At1g16350, Inosine-5'-monophosphate dehydrogenase 2, Arabidopsis thaliana

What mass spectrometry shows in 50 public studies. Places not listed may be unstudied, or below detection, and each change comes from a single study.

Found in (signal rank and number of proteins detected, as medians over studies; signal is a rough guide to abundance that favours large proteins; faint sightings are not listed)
  seed: no. 560 of 4600 (2 studies, 400 to 710)
  root: no. 1000 of 5700 (6 studies, 860 to 3600)
  seedling: no. 1000 of 4000 (17 studies, middle half 680 to 1600)
  mature pollen: no. 1000 of 3700 (1 study)
  dry seed: no. 920 of 2800 (1 study)
  cell suspension culture: no. 1200 of 4800 (1 study)
  whole plant: no. 1300 of 4600 (5 studies, 730 to 2500)
  cultured cells: no. 1300 of 3500 (3 studies, 830 to 1400)
  leaf: no. 1200 of 3200 (6 studies, 1000 to 1700)
  shoot: no. 1600 of 4100 (4 studies, 1100 to 3800)
  leaf epidermis (Arabidopsis thaliana with Fusarium graminearum): no. 1600 of 3600 (1 study)
  leaf epidermis: no. 1700 of 3700 (1 study)
  rosette: no. 1900 of 3800 (3 studies, 880 to 2500)

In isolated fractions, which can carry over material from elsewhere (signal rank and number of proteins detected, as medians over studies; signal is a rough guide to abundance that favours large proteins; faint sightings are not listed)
  cotyledon, soluble fraction: no. 330 of 1800 (1 study)
  seed, monosomes: no. 770 of 6300 (1 study)
  hypocotyl, cytosol: no. 540 of 2900 (1 study)
  seed, polysomes: no. 790 of 5300 (1 study)
  cell suspension culture, soluble fraction: no. 1600 of 6000 (1 study)

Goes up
  imbibed (48 h) vs after-ripened seeds, monosomal fraction, in seeds of Arabidopsis thaliana accession Cvi-0: 2.1x (n=3)
  Cvi-0 vs Col-0, imbibed seeds, monosomal fraction, in seeds of Arabidopsis thaliana accession Cvi-0 vs seeds of Arabidopsis thaliana accession Col-0: 1.9x (n=3)
  72 h white light vs 0 h (etiolated), in whole seedlings of Arabidopsis thaliana Col-0 grown 3 days in the dark: 1.5x (n=3)
  proUBQ10::sfGFP-MfnG (OMY-producing) vs wild type, in shoots of 14-day-old Arabidopsis thaliana seedlings grown on MS Gelzan plates: 1.5x (n=3)

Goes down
  cold (5 °C, 7 days) at low light vs 20 °C at standard light, both with dexamethasone, in leaves of hydroponically grown Arabidopsis thaliana plants carrying dexamethasone-inducible HvCKX2 (DEX:CKX): 4.9x
  cold (5 °C, 7 days) in the dark vs 20 °C at standard light, both with dexamethasone, in leaves of hydroponically grown Arabidopsis thaliana plants carrying dexamethasone-inducible HvCKX2 (DEX:CKX): 1.9x